**utp5 U3 small nucleolar RNA-associated protein 5, Schizosaccharomyces pombe**

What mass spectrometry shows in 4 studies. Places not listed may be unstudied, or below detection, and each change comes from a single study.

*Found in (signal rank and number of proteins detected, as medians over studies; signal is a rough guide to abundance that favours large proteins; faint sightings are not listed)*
- cultured cells — no. 1200 of 2400 (3 studies, 1100 to 1300)

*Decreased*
- Schizosaccharomyces pombe whole-cell lysates | phosphate-free medium for 4 h vs before starvation | 1.3×
- Schizosaccharomyces pombe whole-cell lysates | phosphate-free medium for 8 h vs before starvation | 1.4×
- Schizosaccharomyces pombe whole-cell lysates | phosphate-free medium for 12 h vs before starvation | 1.4×
- Schizosaccharomyces pombe whole-cell lysates | phosphate-free medium for 24 h vs before starvation | 1.3×